== Sus scrofa NF-kappa-B inhibitor-interacting Ras-like protein 2 (NKIRAS2) [F2Z555] ==

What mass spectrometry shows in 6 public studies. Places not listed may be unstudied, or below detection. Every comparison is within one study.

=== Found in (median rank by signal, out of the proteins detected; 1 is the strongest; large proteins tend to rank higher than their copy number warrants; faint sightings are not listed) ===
* sperm [rank 1100 of 1700 (1 study)]
* proximal colon [rank 2000 of 3500 (1 study)]
* granulosa cells [rank 2100 of 3700 (2 studies, 1800 to 2500)]
* pancreatic ductal organoids [rank 4200 of 8300 (1 study)]
* pancreas [rank 4300 of 6900 (1 study)]